csn1 – COP9 signalosome complex subunit 1 in Schizosaccharomyces pombe [O94308]

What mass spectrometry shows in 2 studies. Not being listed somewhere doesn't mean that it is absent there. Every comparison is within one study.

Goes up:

* fission yeast p41-nmt1:slp1 cells grown in EMM | thiamine (5 h, slp1 repression) vs 0 h | 1.7-fold (n=4)
* fission yeast p41-nmt1:slp1 cells grown in EMM | thiamine (6 h, slp1 repression) vs 0 h | 1.7-fold (n=4)
* Schizosaccharomyces pombe whole-cell lysates | phosphate-free medium for 12 h vs before starvation | 1.3-fold
* Schizosaccharomyces pombe whole-cell lysates | phosphate-free medium for 24 h vs before starvation | 1.3-fold